**Sus scrofa LOC100515741 (UDP-glucuronosyltransferase) [A0A286ZRB6]**

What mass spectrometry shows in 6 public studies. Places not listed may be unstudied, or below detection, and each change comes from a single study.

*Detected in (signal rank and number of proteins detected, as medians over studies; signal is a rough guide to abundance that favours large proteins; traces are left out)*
  liver  #190 of 5600 (1 study)
  duodenum  #1000 of 3500 (1 study)
  pancreas  #1600 of 6000 (1 study)
  cecum  #2100 of 3500 (1 study)
  proximal colon  #2400 of 3500 (1 study)

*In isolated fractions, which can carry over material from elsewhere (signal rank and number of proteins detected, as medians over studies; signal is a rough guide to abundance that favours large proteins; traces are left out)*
  liver, microsomes  #100 of 1800 (1 study)
  liver, microsomes  #310 of 1600 (1 study)

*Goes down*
  abdominal sepsis with early APRV vs sham laparotomy — blood plasma of female Yorkshire pigs depleted of abundant proteins, 36 h into the experiment — 3.5x (n=4)